== CAR 7:0 ==

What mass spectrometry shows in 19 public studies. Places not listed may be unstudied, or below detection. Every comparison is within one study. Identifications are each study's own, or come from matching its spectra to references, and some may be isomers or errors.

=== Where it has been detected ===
- blood plasma (Homo sapiens)	3 studies
- embryo (Caenorhabditis elegans)	1 study
- prostate (Homo sapiens)	1 study
- subcutaneous adipose tissue (Homo sapiens)	1 study
- visceral adipose tissue (Homo sapiens)	1 study
- feces (Homo sapiens)	1 study
- thyroid (Homo sapiens)	1 study
- left ventricle (Homo sapiens)	1 study
- BT-474 cells (Homo sapiens)	1 study
- hypothalamus (Mus musculus)	1 study
- nucleus accumbens (Mus musculus)	1 study
- blood plasma (Mus musculus)	1 study
- liver (Mus musculus)	1 study
- skeletal muscle (Mus musculus)	1 study
- heart ventricle (Mus musculus)	1 study
- lung (Mus musculus)	1 study
- feces (Mus musculus)	1 study
- blood plasma (Rattus norvegicus)	1 study
- cortex (Rattus norvegicus)	1 study
- hypothalamus (Rattus norvegicus)	1 study
- gastrocnemius muscle (Rattus norvegicus)	1 study
- skeletal muscle (vastus lateralis) (Rattus norvegicus)	1 study
- heart (Rattus norvegicus)	1 study
- kidney (Rattus norvegicus)	1 study
- adrenal gland (Rattus norvegicus)	1 study
- colon (Rattus norvegicus)	1 study
- spleen (Rattus norvegicus)	1 study
- ovary (Rattus norvegicus)	1 study
- lung (Rattus norvegicus)	1 study
- small intestine (Rattus norvegicus)	1 study
- liver (Rattus norvegicus)	1 study
- brown adipose tissue (Rattus norvegicus)	1 study
- white adipose tissue (Rattus norvegicus)	1 study
- vena cava (Rattus norvegicus)	1 study

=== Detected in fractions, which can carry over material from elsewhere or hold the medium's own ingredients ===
- HT-29 cells, culture medium (Homo sapiens)	1 study
- Caco-2 cells, culture medium (Homo sapiens)	1 study
- culture medium (Homo sapiens)	1 study

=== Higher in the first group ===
- septic shock with gram-negative bloodstream infection vs ICU controls, in blood plasma of adult intensive care unit patients: 1.9× (n=21)
- Altered Schaedler flora colonization vs germ-free, in feces of adult male C57BL/6 mice: 2.6× (n=6)
- specific pathogen free microbiota vs germ-free, in feces of adult male C57BL/6 mice: 3.3× (n=6)

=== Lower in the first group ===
- high-fat diet with placebo vs chow diet, in plasma of 129S6/SvEvTac mice from Taconic Farms: 5.1× (n=4)
- 40 uM Fasnall vs untreated, in human BT-474 breast cancer cells (intracellular metabolites): 1.7× (n=3)
- Rev-erbα/β cardiomyocyte knockout vs wild type, both on chow diet, in heart ventricle of male mice: 10× (n=3)
- Rev-erbα/β cardiomyocyte knockout vs wild type, both on high-fat high-sucrose diet, in heart ventricle of male mice: 10× (n=3)